**CTHT_0014000 Putative woronin body protein in Chaetomium thermophilum**

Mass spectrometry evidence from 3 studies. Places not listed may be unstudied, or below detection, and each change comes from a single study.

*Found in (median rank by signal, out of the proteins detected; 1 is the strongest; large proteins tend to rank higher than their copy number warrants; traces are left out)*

* mycelium — no. 26 of 3700 (1 study)
* cultured cells — no. 280 of 5000 (1 study)

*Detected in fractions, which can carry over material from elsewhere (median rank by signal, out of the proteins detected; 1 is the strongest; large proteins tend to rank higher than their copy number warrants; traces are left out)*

* cultured cells, high-molecular-weight SEC fractions — no. 740 of 3000 (1 study)